== Drosophila melanogaster eIF3a – Eukaryotic translation initiation factor 3 subunit A ==

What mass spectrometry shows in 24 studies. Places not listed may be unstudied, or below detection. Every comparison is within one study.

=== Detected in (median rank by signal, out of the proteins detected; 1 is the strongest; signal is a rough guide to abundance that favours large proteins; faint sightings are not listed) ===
  S2R+ cells [no. 71 of 4200 (1 study)]
  prepupa [no. 270 of 6900 (1 study)]
  trachea [no. 95 of 700 (1 study)]
  S2 cells [no. 140 of 1400 (1 study)]
  testis [no. 280 of 5700 (1 study)]
  S2 cells (Drosophila melanogaster with Cricket paralysis virus) [no. 140 of 1400 (1 study)]
  larva [no. 400 of 5100 (2 studies, 200 to 600)]
  preblastoderm embryo extract [no. 360 of 2500 (1 study)]
  midgut [no. 290 of 1400 (3 studies, 140 to 360)]
  male accessory gland [no. 300 of 1500 (1 study)]
  whole body [no. 510 of 3100 (3 studies, 43 to 1000)]
  flight muscle [no. 440 of 2200 (1 study)]
  head [no. 770 of 4600 (4 studies, 110 to 1100)]
  embryo [no. 620 of 1600 (1 study)]
  female reproductive tract [no. 940 of 1700 (1 study)]

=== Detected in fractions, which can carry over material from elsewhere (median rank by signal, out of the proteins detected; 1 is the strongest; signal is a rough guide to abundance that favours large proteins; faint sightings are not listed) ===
  ovarian somatic cells, chromatin [no. 29 of 690 (1 study)]
  S2 cells, lipid droplets [no. 140 of 4100 (1 study)]
  embryo, nucleus [no. 300 of 3600 (1 study)]
  L2-4 cells, final pellet [no. 300 of 3300 (1 study)]
  L2-4 cells, membranes [no. 470 of 3900 (1 study)]
  L2-4 cells, soluble nuclear extract [no. 630 of 3800 (1 study)]
  L2-4 cells, cytoplasm [no. 760 of 3300 (1 study)]
  brain, mitochondria [no. 600 of 2000 (1 study)]
  L2-4 cells, chromatin [no. 820 of 3400 (1 study)]
  Kc167 cells, nucleus [no. 990 of 3600 (1 study)]